# Polar metabolites in human maternal feces by HILIC negative-mode LC-MS

Mothers in a mother–infant cohort collected stool around delivery and during the following months. Samples were homogenised in water, extracted with methanol, and analysed by hydrophilic interaction chromatography with negative-ion mass spectrometry. Time points are pooled.

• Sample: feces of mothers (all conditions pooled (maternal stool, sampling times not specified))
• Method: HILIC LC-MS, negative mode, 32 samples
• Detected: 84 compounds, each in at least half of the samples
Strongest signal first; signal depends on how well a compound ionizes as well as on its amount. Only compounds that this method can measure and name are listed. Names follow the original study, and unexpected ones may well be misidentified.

• Xanthine
• Valeric acid or Methylbutyric acid or Isovaleric acid
• Butyric acid
• 2-Hydroxyglutaric acid
• Uridine
• 3-Methyladipic acid or Pimelic acid
• Sucrose or Lactose or Trehalose
• Nicotinic acid
• Anhydroglucose
• Propionic acid
• Erythronic acid or Threonic acid
• Sorbitol
• Citric acid or Isocitric acid
• 1-Methyluric acid
• Gentisic acid
• 3-(3-Hydroxyphenyl)propionic acid
• Adonitol or Arabitol
• 2-Hydroxy-3-methylbutyric acid
• Cholic acid
• Hydroxybutyric acid or Hydroxyisobutyric acid
• 2-Isopropylmalic acid
• 2-Hydroxy-3-methylpentanoic acid
• Hydroquinone
• Phenylacetic acid
• Chenodeoxycholic acid or Deoxycholic acid
• Methylmalonic acid [detected in 28 of 32]
• Inositol [detected in 19 of 32]
• Glutamic acid
• 2-Aminobutyric acid
• Homovanillic acid
• Oxalic acid
• Lithocholic acid
• Inosine
• 2-Oxoisovaleric acid
• 4-Hydroxyphenylpyruvic acid [detected in 25 of 32]
• Malic acid
• Benzoic acid
• 4-Nitrophenol
• Indole-3-propionic acid
• Aspartic acid
• 2-Aminoheptanoic acid [detected in 27 of 32]
• Guanine
• Hexose
• Pantothenic acid
• Succinic acid
• Cytidine
• 4-Pyridoxic acid
• N-Acetylglutamic acid
• Uracil
• Quinic acid
• Guanosine
• 2-Aminoadipic acid
• Quinolinic acid [detected in 28 of 32]
• Xanthurenic acid [detected in 29 of 32]
• Indolelactic acid [detected in 31 of 32]
• Fumaric acid or Maleic acid
• Uric acid
• Hexose phosphate [detected in 22 of 32]
• Dihydroorotic acid [detected in 30 of 32]
• Glycocholic acid [detected in 30 of 32]
• Adipic acid or Methylglutaric acid
• Glyceric acid
• Pentose phosphate [detected in 24 of 32]
• Glycodeoxycholic acid or Glycochenodeoxycholic acid [detected in 19 of 32]
• Glycerol 3-phosphate [detected in 26 of 32]
• Taurodeoxycholic acid or Taurochenodeoxycholic acid [detected in 21 of 32]
• Tartaric acid [detected in 31 of 32]
• Lactic acid
• Hypoxanthine
• Sebacic acid
• Pseudouridine
• Thymine
• Bilirubin [detected in 30 of 32]
• Mesaconic acid
• Suberic acid
• 3-Methyl-2-oxovaleric acid or 4-Methyl-2-oxovaleric acid
• Orotic acid
• Adenine
• 4-Hydroxybenzaldehyde
• Phenyllactic acid
• 2-Oxoglutaric acid
• Malonic acid
• dTMP [detected in 17 of 32]
• Threitol [detected in 28 of 32]

Xanthine leads the list, followed by the short-chain fatty acids valerate or its isomers and butyrate; propionate ranks lower. Butyrate and propionate are products of bacterial fermentation of dietary fibre in the adult colon, while branched isomers such as isovalerate come mainly from protein fermentation. Lithocholic acid, a secondary bile acid, is also detected.